**Pseudomonas putida TonB-dependent receptor (PP_3612)**

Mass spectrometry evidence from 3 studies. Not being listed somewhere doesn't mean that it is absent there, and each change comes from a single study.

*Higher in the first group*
CRISPRi PP_0751+PP_0814+PP_4189 vs control strain — Pseudomonas putida KT2440 CRISPRi strains engineered for isoprenol production — 21-fold (n=3)
CRISPRi PP_0812+PP_0813+PP_0814 vs control strain — Pseudomonas putida KT2440 CRISPRi strains engineered for isoprenol production — 22-fold (n=3)
CRISPRi PP_0812+PP_0813+PP_1317 vs control strain — Pseudomonas putida KT2440 CRISPRi strains engineered for isoprenol production — 27-fold (n=3)
gacA E197K and fabB L77P double mutant vs parental strain, both grown in 100 mM acetate — genome-reduced Pseudomonas putida KT2440 SEM1.4 cells grown on acetate minimal medium — quantified only in Double mutant (n=4)

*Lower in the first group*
50 uM PQQ vs DMSO, start-phase culture — Pseudomonas putida KT2440 cells — 1.9-fold (n=4)